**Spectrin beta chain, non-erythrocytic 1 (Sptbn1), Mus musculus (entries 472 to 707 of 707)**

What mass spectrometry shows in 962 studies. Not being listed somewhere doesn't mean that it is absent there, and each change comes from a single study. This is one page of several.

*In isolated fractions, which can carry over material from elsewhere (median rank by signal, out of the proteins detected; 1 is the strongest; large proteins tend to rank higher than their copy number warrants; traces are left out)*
  adipocytes, extracellular vesicles — #240 of 1800 (1 study)
  liver, nuclear extract — #470 of 6500 (1 study)
  primary hepatocytes, culture medium — #310 of 2900 (1 study)
  MIN6 cells, culture medium — #200 of 1100 (1 study)
  brain, nucleus — #340 of 3100 (1 study)
  T cells, extracellular vesicles — #150 of 620 (1 study)
  GT1-7 cells, mitochondria — #380 of 3400 (1 study)
  iKras PDAC cells, RNA-bound proteins (OOPS interface) — #300 of 2200 (1 study)
  pluripotent stem cells, chromatin — #490 of 5600 (1 study)
  liver, post-nuclear supernatant — #420 of 3800 (1 study)
  pancreatic cancer cell lines, culture medium — #170 of 650 (1 study)
  brown adipocytes, mitochondria — #390 of 3200 (1 study)
  bone marrow-derived macrophages, culture medium — #240 of 1200 (1 study)
  embryonic stem cells, mitotic chromosomes — #400 of 3100 (1 study)
  hippocampus, soluble fraction — #280 of 1500 (1 study)
  bone marrow neutrophils, neutrophil extracellular traps — #500 of 4600 (1 study)
  neocortex, 80S ribosomes — #350 of 2200 (1 study)
  hepatocytes, culture medium — #270 of 1400 (1 study)
  cytotoxic T cells, extracellular vesicles — #250 of 1100 (2 studies, 96 to 400)
  Renca cells, extracellular vesicles — #220 of 840 (1 study)
  bone marrow, membranes — #710 of 8500 (1 study)
  striatum, synaptic mitochondria — #250 of 1000 (1 study)
  brain microvessels, microvascular fragments — #770 of 9100 (1 study)
  T-cell blasts, exosomes — #460 of 3100 (1 study)
  heart, mitochondria — #380 of 2000 (3 studies, 120 to 530)
  hepatic stellate cells, cytosol — #470 of 3100 (1 study)
  brain, pericentric heterochromatin — #450 of 2800 (1 study)
  skeletal muscle, myofibrillar fraction — #290 of 1100 (1 study)
  bone marrow neutrophils, neutrophil extracellular traps (Mus musculus with SFTS virus) — #580 of 4200 (1 study)
  C2C12 cells, cytoplasm — #750 of 6900 (1 study)
  cancer-associated fibroblasts, culture medium — #550 of 3400 (1 study)
  stem cells, chromatin — #620 of 4300 (1 study)
  embryonic stem cells, chromatin — #590 of 3900 (4 studies, 320 to 2400)
  bone marrow, cytoplasm — #820 of 7300 (1 study)
  small intestinal epithelial cells, cytosol — #680 of 4900 (1 study)
  MC38 cells, culture medium — #410 of 1800 (1 study)
  mesothelial cells, membranes — #760 of 6000 (1 study)
  frontal cortex, synaptosomes — #550 of 3000 (1 study)
  skeletal muscle, insoluble fraction — #440 of 1800 (1 study)
  GT1-7 cells, light organelle pellet — #620 of 3500 (1 study)
  liver, cytoplasm — #880 of 6600 (1 study)
  kidney, mitochondria — #450 of 1600 (1 study)
  neocortex, polysomes — #500 of 2000 (1 study)
  bone marrow-derived dendritic cells, phagosomes — #540 of 2300 (1 study)
  MC3T3-E1 cells, matrix vesicles — #470 of 1600 (1 study)
  reprogrammed hepatocytes, culture medium — #480 of 1700 (1 study)
  leptotene/zygotene spermatocytes, chromatin — #480 of 1700 (1 study)
  mesothelial cells, cytosol — #760 of 4200 (1 study)
  primary hepatocytes, insoluble fraction — #580 of 2200 (1 study)
  MH-S cells, extracellular vesicles — #820 of 4300 (1 study)
  induced regulatory T cells, cell surface — #660 of 2400 (1 study)

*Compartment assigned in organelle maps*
  cytosol — RAW264.7 cells
  actin-binding proteins — cortical neurons
  plasma membrane — liver

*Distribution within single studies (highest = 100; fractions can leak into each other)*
  brain 100, kidney 48, liver 23
  lung 100, kidney 31, thymus 15, spleen 12
  tendon 100, muscle-tendon junction 33, skeletal muscle 21
  microglia 100, cultured microglia 83, BV-2 cells 1
  brain 100, kidney 53, liver 25
  brain 100, lung 92, kidney 42, subcutaneous white adipose tissue 42, down to skeletal muscle 8
  sciatic nerve 100, dorsal spinal cord 67, dorsal root ganglion 44, paw skin 20
  fractions of neural stem cells: nucleus 100, whole 45, cytosol 40
  fractions of 4T1 cells: large extracellular vesicles 100, 2800 g pellet 94, blebbisomes 73, motile vesicles 39, down to small extracellular vesicles 12

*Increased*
  obese vs lean mice, ultracentrifugation-isolated AdEVs — adipocyte-derived extracellular vesicles from epididymal white adipose tissue of male C57BL/6J mice, isolated by ultracentrifugation — 1.6× (n=4)
  obese vs lean mice, SEC-isolated AdEVs — adipocyte-derived extracellular vesicles from epididymal white adipose tissue of male C57BL/6J mice, isolated by size-exclusion chromatography — 2.2× (n=4)
  blastocyst vs full-grown oocyte — blastocysts from C57BL/6J female x PWK/PhJ male mice, cultured in vitro from 8-cell embryos vs full-grown oocytes of C57BL/6J female mice — 2.4× (n=2)
  4 weeks vs 1 week of age — brain of C57BL/6J mice — 1.7× (n=9)
  PD184352 (2 uM) vs no inhibitor, both GP33-stimulated for 24 h — CD8 T cells sorted from lymph nodes of P14 TCR-transgenic mice after in vitro peptide stimulation — 1.6× (n=3)
  18 months vs 3 months of age, A30P transgenic — cerebrospinal fluid of mice — 8.3× (n=6)
  wild-type C. rodentium-attached cells (6 dpi) vs uninfected — EpCAM+ colonic epithelial cells sorted from distal colon of C57BL/6 mice — 1.4× (n=3)
  CRM12 C. rodentium-attached cells (6 dpi) vs uninfected — EpCAM+ colonic epithelial cells sorted from distal colon of C57BL/6 mice — 1.3× (n=3)
  C. rodentium-attached vs non-attached cells, wild-type infection at 6 dpi — EpCAM+ colonic epithelial cells sorted from distal colon of C57BL/6 mice — 1.5× (n=3)
  C. rodentium-attached vs non-attached cells, CRM12 infection at 6 dpi — EpCAM+ colonic epithelial cells sorted from distal colon of C57BL/6 mice — 1.3× (n=3)
  Taz knockout vs wild type, both on regular chow — heart of mice fed regular chow or nicotinamide riboside chow — 1.9× (n=6)
  high-fat diet-induced obesity vs chow-fed control — inguinal white adipose tissue of adult male C57BL/6J mice — 1.6× (n=5)
  NRF1 knockout vs control — liver of adult C57BL/6 mice — 3.1× (n=12)
  tirapazamine-resistant subline (kept in 5 µM tirapazamine) vs parental line — mouse MH22a hepatoma cells — 1.6× (n=3)
  4F mini-oocytes (day 21) vs in vivo fully grown oocytes — oocyte-like cells (mini-oocytes) induced in culture from mouse embryonic stem cells vs fully grown oocytes collected from ovaries of mice — 2× (n=3)
  8F mini-oocytes (day 21) vs in vivo fully grown oocytes — oocyte-like cells (mini-oocytes) induced in culture from mouse embryonic stem cells vs fully grown oocytes collected from ovaries of mice — 1.8× (n=3)
  P0 vs E17 — neocortex lysate of CD-1 mice — 1.7× (n=3)
  24 h 2D culture of primary hepatocytes vs whole liver — primary hepatocytes isolated from liver of adult male C57BL/6NTac mice and 2D-cultured vs liver of adult male C57BL/6NTac mice — 1.6× (n=8)
  ERK inhibitor (24 h) vs DMSO — primary myoblasts isolated from mouse gastrocnemius muscle and expanded in culture — 2.6× (n=3)
  IL-4 (48 h) vs untreated — mouse RAW264.7 macrophage cell line — 2.1× (n=3, technical repeats)
  round spermatids vs late diplotene spermatocytes — sorted male germ cells from mouse testis — 7.6× (n=3)
  human aromatase overexpression (AROM+) vs wild type — testis of 11-month-old male mice — 2.2× (n=3)

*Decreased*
  low-quality vs standard-quality feeder layer, medium at 6 h — conditioned medium of lethally irradiated mouse 3T3-J2 fibroblast feeder cells — 2.3× (n=3)
  LPS + IL-4 stimulation vs naive — primary B cells from mouse lymph nodes, activated in culture — 2.4× (n=3)
  activated vs naive — primary B cells from mouse lymph nodes — 1.9× (n=3)
  LPS and IL-4 (24 h) vs naive — CD19+ B cells sorted from lymph nodes of adult C57BL/6 mice — 2× (n=3)
  anti-CD40 (40 h) vs naive — B cells purified from lymph nodes of adult C57BL/6 mice — 1.5× (n=3)
  anti-CD40 + IL-4 (40 h) vs naive — B cells purified from lymph nodes of adult C57BL/6 mice — 2.8× (n=3)
  anti-IgM (40 h) vs naive — B cells purified from lymph nodes of adult C57BL/6 mice — 2.4× (n=3)
  anti-IgM + anti-CD40 (40 h) vs naive — B cells purified from lymph nodes of adult C57BL/6 mice — 2.9× (n=3); this study has 2 more such comparisons
  leukemia with homozygous mutant IL7R vs control pro/pre-B cells — sorted CD45-intermediate B220-intermediate IgM-negative pro- and pre-B cell precursors from bone marrow of mice — 1.6× (n=3)
  cold (6 °C) for 3 days vs thermoneutrality (30 °C) — crude mitochondrial fraction from brown adipose tissue of adult mice — 1.9× (n=3)
  24 h anti-CD3/CD28 activation vs resting, wild type — naive CD4 T cells sorted from lymph nodes of mice — 2.2× (n=3)
  CD3/CD28 activation for 24 h vs non-stimulated, empty vector — primary CD4+ T cells from mice transduced with an empty vector — 2.1× (n=4)
  CD3/CD28 activation for 48 h vs non-stimulated, empty vector — primary CD4+ T cells from mice transduced with an empty vector — 2.7× (n=4)
  CD3/CD28 stimulation for 48 h vs not stimulated, Foxk1 knockout — CD8+ T cells from wild-type mice — 2.8× (n=4)
  neonatal vs normal-hearing adult — cochleae of male BALB/c mice vs cochleae of adult male BALB/c mice — 1.8× (n=3)
  DSS colitis day 10 vs healthy — decellularized extracellular matrix of colon from mice — 1.6× (n=5)
  ZNG1 mutant vs wild type, both with Beng50 — cultured mouse cells with mutant ZNG1 vs cultured mouse cells with wild-type ZNG1 — 1.6× (n=4)
  day 3 vs day 0 of reprogramming, wild-type — mouse embryonic fibroblasts and early iPSC colonies during reprogramming with Yamanaka factors — 1.9× (n=3)
  day 3 vs day 0 of reprogramming, CYLD-deficient — mouse embryonic fibroblasts and early iPSC colonies during reprogramming with Yamanaka factors — 1.9× (n=3)
  cycloheximide (12 h) vs untreated (12 h) — cultured early preimplantation embryos of mice — 2.4× (n=2)
  Dmxl1 and Dmxl2 double knockout vs control sgRNA — conditioned Opti-MEM medium (secretome) of doxycycline-induced Cas9 mouse embryonic fibroblasts — 2.1× (n=5)
  8 weeks high-fat diet vs 8 weeks regular chow — epididymal visceral white adipose tissue of mice — 2.3× (n=5)
  4 weeks high-fat diet then 4 weeks chow vs 8 weeks regular chow — epididymal visceral white adipose tissue of mice — 2.4× (n=5)
  cyclopiazonic acid (36 h) vs untreated — cranial motor neurons induced from mouse embryonic stem cells — 1.4× (n=2)
  medium from Atg7 knockout adipocytes vs medium from wild type adipocytes, both on high-fat diet — medium conditioned for 24 h by gonadal white adipose tissue adipocytes from high-fat-diet-fed mice — 2.8× (n=4)
  Ssbp1 knockout vs control — ultrapure mitochondria isolated from hearts of 17-week-old mice — 1.7× (n=5)
  LPS (24 h) vs untreated, in wild type cells — immortalized adult-derived mouse microglial (IMG) cells — 1.6× (n=3)
  LPS (24 h) vs untreated, in Kdm5b knockout cells — immortalized adult-derived mouse microglial (IMG) cells — 1.7× (n=3)
  Pam3CSK4 (100 ng/mL, 6 h) vs untreated — immortalized bone-marrow-derived macrophages from mice — 1.6× (n=3)
  AML1-ETO-driven vs MLL-AF9-driven leukemia — leukemia stem cell-enriched GFP+Kit+ bone marrow cells from mice transplanted with LSK cells transduced with an oncogene — 1.9× (n=4)
  IMT vs vehicle, both on a chow diet — ultrapure mitochondria isolated from liver of adult male C57BL/6N mice on a chow diet — 2× (n=3)
  IgE, IL-4 and IL-33 vs untreated — cultured primary mouse mast cells — 1.7× (n=4)
  day 21 vs day 7 of osteogenic differentiation — matrix vesicles isolated from extracellular matrix of MC3T3-E1 mouse osteoblast cultures — 1.4× (n=3)
  CpG vs mock — MutuDC dendritic cell line from mouse — 1.8× (n=3)
  24 h activation with anti-CD3/CD28 vs resting, young mice — naive CD4+ T cells purified from spleens of mice — 2.3× (n=3)
  valinomycin vs vehicle — mouse NIH-3T3 fibroblasts — 2.6× (n=3)
  Mfn2 knockout vs control, at 8 weeks — YFP-high sorted Purkinje neurons of mice — 1.5× (n=3)
  early diplotene vs late pachytene spermatocytes — sorted male germ cells from mouse testis — 5.8× (n=3)
  IL-1β and IL-23 (psoriatic) vs IL-7 alone (homeostatic) — in vitro-expanded IL-17-producing γδ T cells from mouse lymph nodes — 1.6× (n=12)

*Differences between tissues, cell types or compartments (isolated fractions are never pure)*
  MoVes vs small EVs — extracellular vesicles from mouse 4T1 breast cancer cells — 3.6× higher (n=3)
  MoVes vs large EVs — extracellular vesicles from mouse 4T1 breast cancer cells — 2.9× lower (n=3)
  MDVs vs parental mitochondria, PINK1 knockout — Mus musculus brain — 6.2× lower (n=3)
  brain capillary fraction vs whole brain lysate — Mus musculus — 1.5× lower (n=4)
  cerebellum vs hippocampus, males — Mus musculus synaptic membranes — 1.6× lower (n=4)
  secretory progenitors and deep crypt secretory cells vs stem cells — Mus musculus — 1.5× lower (n=3)
  GFP-positive interneurons vs GFP-negative cells, both sham — Mus musculus — 5.3× lower (n=6)
  cTECs vs mTECs — Mus musculus — 1.6× higher (n=3)
  nuclear extract vs cytosolic fraction — fractions of E14 mouse embryonic stem cells — 5.3× higher (n=2)
  kidney vs brain — Mus musculus — 2.1× lower (n=2)
  kidney vs brain — Mus musculus — 1.9× lower (n=2)
  kidney vs liver, ZT4 — Mus musculus nuclear extract — 3.2× higher (n=3)
  kidney vs liver, ZT7 — Mus musculus nuclear extract — 4× higher (n=3)
  kidney vs liver, ZT10 — Mus musculus nuclear extract — 3.1× higher (n=3)
  abscess vs cortex, 4 days post infection — Mus musculus — 2.1× lower (n=3)
  liver vs brain — Mus musculus — 4.3× lower (n=2)
  liver vs brain — Mus musculus — 4× lower (n=2)
  lung vs kidney — Mus musculus — 2.9× higher (n=3)
  lung vs liver, ZT7 — Mus musculus nuclear extract — 5.5× higher (n=3)
  lung vs liver, ZT10 — Mus musculus nuclear extract — 10× higher (n=3)
  nucleus vs whole cell input — mouse neural stem cells — 2.2× higher (n=4)
  nucleus vs cytosol — mouse neural stem cells — 2.4× higher (n=4)
  preCFU-E vs preMegE, both wild type — Mus musculus — 4.4× lower (n=3)
  outer nuclear layer vs photoreceptor segments, in control mice — Mus musculus — 2.7× higher (n=6)
  right atrium vs right ventricle — heart tissue of mice — 1.6× higher (n=3)
  type IIx vs type I fibers — myosin-heavy-chain-immunolabeled, laser-microdissected skeletal muscle fibers from soleus and tibialis anterior of wild-type mice — 3.4× lower (n=13)
  type IIx vs type IIb fibers — myosin-heavy-chain-immunolabeled, laser-microdissected skeletal muscle fibers from soleus and tibialis anterior of wild-type mice — 3.4× lower (n=13)
  TIS vs parental cell lysate — Mus musculus T-cell blasts — 2.7× higher (n=3)
  exosomes vs parental cell lysate — Mus musculus T-cell blasts — 2× higher (n=3)
  CD8+ vs CD4+ T-cell blast lysate — Mus musculus T-cell blasts — 1.6× lower (n=3)
  tendon vs central muscle — soleus muscle of mice, dissected into parts — 4.3× higher (n=4)
  tendon vs muscle-tendon junction — soleus muscle of mice, dissected into parts — 2.7× higher (n=4)

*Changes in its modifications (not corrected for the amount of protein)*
  S1237 phosphorylation (Q62261): dexamethasone vs untreated, both insulin-stimulated — mouse 3T3-L1 adipocytes differentiated in culture — 2.4× lower (n=4)
  S1237 phosphorylation (Q62261): HBSS starvation (1 h) vs fed DMEM, in ULK1-re-expressing cells — ULK1/ULK2 double knockout mouse embryonic fibroblasts — 1.7× lower (n=5)
  S1447 phosphorylation (Q62261): EPO vs untreated, wild-type JAK2 — mouse Ba/F3 pro-B cells expressing JAK2 — 1.7× lower (n=4)
  S1447 phosphorylation (Q62261): ruxolitinib and EPO vs EPO alone, wild-type JAK2 — mouse Ba/F3 pro-B cells expressing JAK2 — 2.2× higher (n=4)
  S1447 phosphorylation (Q62261): human ULK1 re-expression vs vector control, both starved in HBSS — ULK1/ULK2 double knockout mouse embryonic fibroblasts — 6.9× higher (n=5)
  S2102 phosphorylation (Q62261): dexamethasone vs untreated, both unstimulated — mouse 3T3-L1 adipocytes differentiated in culture — 1.6× lower (n=4)
  S2102 phosphorylation (Q62261): Ybx1 shRNA knockdown vs non-targeting shRNA — mouse Ba/F3 pro-B cells expressing JAK2 V617F — 1.5× higher (n=4)
  S2102 phosphorylation (Q62261): Fgfr2 lacking exon 18 overexpression vs GFP — mouse NMuMG mammary epithelial cells stably expressing the indicated construct — 1.7× lower (n=4)
  S2127 phosphorylation (Q62261): 450 mOsm/l medium vs 350 mOsm/l control, both at 37 °C — quiescent primary lung fibroblasts from mice, grown to confluence in culture — 1.5× higher (n=2)
  S2127 phosphorylation (Q62261): 32 °C vs 37 °C, both in 350 mOsm/l medium — quiescent primary lung fibroblasts from mice, grown to confluence in culture — 1.7× lower (n=2)
  S2137 phosphorylation (Q62261): dexamethasone vs untreated, both insulin-stimulated — mouse 3T3-L1 adipocytes differentiated in culture — 2× lower (n=4)
  S2137 phosphorylation (Q62261): dexamethasone vs untreated, both unstimulated — mouse 3T3-L1 adipocytes differentiated in culture — 1.8× lower (n=4)
  S2137 phosphorylation (Q62261): long-acting glucagon analogue vs vehicle, chow diet — liver of mice — 1.7× lower (n=4)
  S2137 phosphorylation (Q62261): 32 °C vs 37 °C, both in 350 mOsm/l medium — quiescent primary lung fibroblasts from mice, grown to confluence in culture — 1.5× higher (n=2)
  S2160 phosphorylation (Q62261): P301S (PS19) tauopathy model vs wild type — brain (anterior left hemisphere) of mice — 2.2× lower (n=4)
  S2163 phosphorylation (Q62261): BVD-523 vs no inhibitor, Erk1 R84S, day 3 — mouse NIH3T3 cell clones stably expressing human Erk1 — 20× lower (n=3)
  S2164 phosphorylation (Q62261): P301S (PS19) tauopathy model vs wild type — brain (anterior left hemisphere) of mice — 2.3× lower (n=4)
  S2164+S2168 phosphorylation (Q62261): TrkC D240A;D242A knock-in vs wild type — cortex of 4-6 week-old mice — 1.3× lower (n=4)
  S2168 phosphorylation (Q62261): P301S (PS19) tauopathy model vs wild type — brain (anterior left hemisphere) of mice — 2.2× lower (n=4)
  S2168 phosphorylation (Q62261): TrkC D240A;D242A knock-in vs wild type — cortex of 4-6 week-old mice — 1.6× lower (n=4)
  S2168 phosphorylation (Q62261): HBSS starvation (1 h) vs fed DMEM, in ULK1-re-expressing cells — ULK1/ULK2 double knockout mouse embryonic fibroblasts — 2.1× lower (n=5)
  S2168 phosphorylation (Q62261): TrkC D240A;D242A knock-in vs wild type — hippocampus of 4-week-old mice — 1.3× lower (n=4)
  S2168 phosphorylation (Q62261): Fgfr2 lacking exon 18 overexpression vs GFP — mouse NMuMG mammary epithelial cells stably expressing the indicated construct — 1.5× lower (n=4)
  S2177 phosphorylation (Q62261): TrkC D240A;D242A knock-in vs wild type — cortex of 4-6 week-old mice — 1.3× lower (n=4)
  S2315 phosphorylation (Q62261): dexamethasone vs untreated, both unstimulated — mouse 3T3-L1 adipocytes differentiated in culture — 2.3× lower (n=4)
  S2315 phosphorylation (Q62261): EPO vs untreated, wild-type JAK2 — mouse Ba/F3 pro-B cells expressing JAK2 — 4.3× lower (n=4)
  S2315 phosphorylation (Q62261): ruxolitinib and EPO vs EPO alone, wild-type JAK2 — mouse Ba/F3 pro-B cells expressing JAK2 — 1.8× higher (n=4)
  S2315 phosphorylation (Q62261): 6 h of epiblast-like cell induction vs untreated — mouse embryonic stem cells (E14TG2a) differentiated towards epiblast-like cells — quantified only in 6 h (n=4)
  S2315 phosphorylation (Q62261): 72 h of epiblast-like cell induction vs untreated — mouse embryonic stem cells (E14TG2a) differentiated towards epiblast-like cells — quantified only in 72 h (n=4)
  S2315+S2318 phosphorylation (Q62261): TrkC D240A;D242A knock-in vs wild type — cortex of 4-6 week-old mice — 1.7× lower (n=4)
  S2315+S2318+T2319 phosphorylation (Q62261): TrkC D240A;D242A knock-in vs wild type — cortex of 4-6 week-old mice — 1.4× lower (n=4)
  S2318 phosphorylation (Q62261): JAK2 V617F vs wild-type JAK2, both untreated — mouse Ba/F3 pro-B cells expressing JAK2 — 1.7× lower (n=4)
  S2318 phosphorylation (Q62261): EPO vs untreated, wild-type JAK2 — mouse Ba/F3 pro-B cells expressing JAK2 — 3.6× lower (n=4)
  S2318 phosphorylation (Q62261): ruxolitinib and EPO vs EPO alone, wild-type JAK2 — mouse Ba/F3 pro-B cells expressing JAK2 — 2.7× higher (n=4)
  S2318 phosphorylation (Q62261): TrkC D240A;D242A knock-in vs wild type — cortex of 4-6 week-old mice — 1.8× lower (n=4)
  S2318 phosphorylation (Q62261): 6 h of epiblast-like cell induction vs untreated — mouse embryonic stem cells (E14TG2a) differentiated towards epiblast-like cells — quantified only in 6 h (n=4)
  S2318 phosphorylation (Q62261): 72 h of epiblast-like cell induction vs untreated — mouse embryonic stem cells (E14TG2a) differentiated towards epiblast-like cells — quantified only in 72 h (n=4)
  S2339 phosphorylation (Q62261): Ybx1 shRNA knockdown vs non-targeting shRNA — mouse Ba/F3 pro-B cells expressing JAK2 V617F — 1.5× higher (n=4)
  S2339 phosphorylation (Q62261): 72 h of epiblast-like cell induction vs untreated — mouse embryonic stem cells (E14TG2a) differentiated towards epiblast-like cells — 4.9× lower (n=4)
  S2339 phosphorylation (Q62261): pilocarpine-induced status epilepticus vs mock treatment, both 4 h after, diazepam given to both — hippocampus of adult male C57BL/6N mice — 1.4× lower (n=4)
  S2339 phosphorylation (Q62261): day 3 vs day 1 after plating, wild-type Erk1 — mouse NIH3T3 cell clones stably expressing human Erk1 — 4.9× lower (n=3)
  S2340 phosphorylation (Q62261): insulin stimulation vs no insulin, both untreated — 3T3-L1 adipocytes differentiated in culture from fibroblasts — 2.8× lower (n=4)
  S2340 phosphorylation (Q62261): dexamethasone vs untreated, both insulin-stimulated — mouse 3T3-L1 adipocytes differentiated in culture — 2.4× lower (n=4)
  S2340 phosphorylation (Q62261): dexamethasone vs untreated, both unstimulated — mouse 3T3-L1 adipocytes differentiated in culture — 2.5× lower (n=4)
  S2340 phosphorylation (Q62261): ruxolitinib and EPO vs EPO alone, wild-type JAK2 — mouse Ba/F3 pro-B cells expressing JAK2 — 3.3× higher (n=4)
  S2340 phosphorylation (Q62261): 72 h of epiblast-like cell induction vs untreated — mouse embryonic stem cells (E14TG2a) differentiated towards epiblast-like cells — 4.7× lower (n=4)
  S2340 phosphorylation (Q62261): pilocarpine-induced status epilepticus vs mock treatment, both 4 h after, diazepam given to both — hippocampus of adult male C57BL/6N mice — 1.4× lower (n=4)
  S2357 phosphorylation (Q62261): chronic insulin vs untreated, both insulin-stimulated — mouse 3T3-L1 adipocytes differentiated in culture — 2.4× lower (n=4)
  S2357 phosphorylation (Q62261): TrkC D240A;D242A knock-in vs wild type — cortex of 4-6 week-old mice — 1.5× higher (n=4)
  S2357 phosphorylation (Q62261): TrkC D240A;D242A knock-in vs wild type — hippocampus of 4-week-old mice — 1.5× higher (n=4)
  S2357 phosphorylation (Q62261): day 3 vs day 1 after plating, Erk1 R84H — mouse NIH3T3 cell clones stably expressing human Erk1 — 10× lower (n=3)
  S2357 phosphorylation (Q62261): day 3 vs day 1 after plating, Erk1 R84S — mouse NIH3T3 cell clones stably expressing human Erk1 — 2.4× lower (n=3)
  S2357 phosphorylation (Q62261): BVD-523 vs no inhibitor, wild-type Erk1, day 3 — mouse NIH3T3 cell clones stably expressing human Erk1 — 11× lower (n=3)
  S2357 phosphorylation (Q62261): BVD-523 vs no inhibitor, Erk1 R84S, day 3 — mouse NIH3T3 cell clones stably expressing human Erk1 — 7.5× lower (n=3)
  S2357 phosphorylation (Q62261): Fgfr2 lacking exon 18 fused to Bicc1 vs full-length Fgfr2 fused to Bicc1 — mouse NMuMG mammary epithelial cells stably expressing the indicated construct — 2× lower (n=3)
  S257 phosphorylation (Q62261): dexamethasone vs untreated, both insulin-stimulated — mouse 3T3-L1 adipocytes differentiated in culture — 2.5× lower (n=4)
  S257 phosphorylation (Q62261): dexamethasone vs untreated, both unstimulated — mouse 3T3-L1 adipocytes differentiated in culture — 2.9× lower (n=4)
  S257 phosphorylation (Q62261): HBSS starvation (1 h) vs fed DMEM, in ULK1-re-expressing cells — ULK1/ULK2 double knockout mouse embryonic fibroblasts — 1.6× lower (n=5)
  S257 phosphorylation (Q62261): day 3 vs day 1 after plating, wild-type Erk1 — mouse NIH3T3 cell clones stably expressing human Erk1 — 2.6× higher (n=3)
  S781 phosphorylation (Q62261): day 3 vs day 1 after plating, wild-type Erk1 — mouse NIH3T3 cell clones stably expressing human Erk1 — 2.4× higher (n=3)
  S817 phosphorylation (Q62261): dexamethasone vs untreated, both insulin-stimulated — mouse 3T3-L1 adipocytes differentiated in culture — 2.9× lower (n=4)
  S817 phosphorylation (Q62261): TNF vs untreated, both insulin-stimulated — mouse 3T3-L1 adipocytes differentiated in culture — 1.8× lower (n=4)
  S817 phosphorylation (Q62261): dexamethasone vs untreated, both unstimulated — mouse 3T3-L1 adipocytes differentiated in culture — 3.2× lower (n=4)
  T2158 phosphorylation (Q62261): Dp1Tyb (three Dyrk1a copies) vs Dp1Tyb with Dyrk1a reduced to two copies — embryonic hearts of E13.5 mice — 1.7× higher (n=5)
  T2186 phosphorylation (Q62261): ruxolitinib and EPO vs EPO alone, wild-type JAK2 — mouse Ba/F3 pro-B cells expressing JAK2 — 2.8× higher (n=4)
  T2186 phosphorylation (Q62261): Fgfr2 lacking exon 18 overexpression vs GFP — mouse NMuMG mammary epithelial cells stably expressing the indicated construct — 2.7× higher (n=4)
  T2316 phosphorylation (Q62261): EPO vs untreated, wild-type JAK2 — mouse Ba/F3 pro-B cells expressing JAK2 — 6.6× lower (n=4)
  T2316 phosphorylation (Q62261): ruxolitinib and EPO vs EPO alone, wild-type JAK2 — mouse Ba/F3 pro-B cells expressing JAK2 — 6× higher (n=4)
  T2319 phosphorylation (Q62261): JAK2 V617F vs wild-type JAK2, both untreated — mouse Ba/F3 pro-B cells expressing JAK2 — 4.3× lower (n=4)
  T2319 phosphorylation (Q62261): EPO vs untreated, wild-type JAK2 — mouse Ba/F3 pro-B cells expressing JAK2 — 5.7× lower (n=4)
  T2319 phosphorylation (Q62261): ruxolitinib and EPO vs EPO alone, wild-type JAK2 — mouse Ba/F3 pro-B cells expressing JAK2 — 4.9× higher (n=4)
  T2319 phosphorylation (Q62261): 4OHT induction of cRAF-ErT2 (2 h) vs non-induced, both with DMSO — Erk1-knockout, Erk2-null mouse embryonic stem cells expressing analogue-sensitive Erk2 Q103A and inducible cRAF-ErT2 — 1.4× lower (n=3)
  T2327 phosphorylation (Q62261): JAK2 V617F vs wild-type JAK2, both untreated — mouse Ba/F3 pro-B cells expressing JAK2 — 3.9× lower (n=4)
  T2327 phosphorylation (Q62261): day 3 vs day 1 after plating, Erk1 R84H — mouse NIH3T3 cell clones stably expressing human Erk1 — 11× lower (n=3)
  T2327 phosphorylation (Q62261): Fgfr2 lacking exon 18 overexpression vs GFP — mouse NMuMG mammary epithelial cells stably expressing the indicated construct — 1.5× higher (n=4)
  Y1171 phosphotyrosine (Q62261): Fgfr2 lacking exon 18 vs full-length Fgfr2 — mouse NMuMG mammary epithelial cells stably expressing the indicated construct — 2× lower (n=3)
  Y1680 phosphotyrosine (Q62261): Fgfr2 lacking exon 18 vs full-length Fgfr2 — mouse NMuMG mammary epithelial cells stably expressing the indicated construct — 3.1× lower (n=3)
  Y1811 phosphotyrosine (Q62261): Fgfr2 lacking exon 18 vs full-length Fgfr2 — mouse NMuMG mammary epithelial cells stably expressing the indicated construct — 4.3× lower (n=3)
  Y2248 phosphotyrosine (Q62261): Fgfr2 lacking exon 18 vs full-length Fgfr2 — mouse NMuMG mammary epithelial cells stably expressing the indicated construct — 2.3× higher (n=3)
  Y493 phosphotyrosine (Q62261): Fgfr2 lacking exon 18 vs full-length Fgfr2 — mouse NMuMG mammary epithelial cells stably expressing the indicated construct — 5× lower (n=3)